# pepT Peptidase T in Yersinia pestis

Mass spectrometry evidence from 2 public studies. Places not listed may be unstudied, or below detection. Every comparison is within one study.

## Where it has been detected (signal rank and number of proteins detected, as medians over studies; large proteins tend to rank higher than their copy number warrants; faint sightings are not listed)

• cultured cells; #430 of 1600 (1 study)
• flea proventriculus (Yersinia pestis with Xenopsylla cheopis); #620 of 1300 (1 study)

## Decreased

• hdfR deletion vs wild type, grown at 21 °C [Yersinia pestis KIM10+ grown in LB broth at 21 °C to mid-exponential phase]: 1.7× (n=5)
• hdfR deletion vs wild type, grown at 37 °C [Yersinia pestis KIM10+ grown in LB broth at 37 °C to mid-exponential phase]: 1.8× (n=5)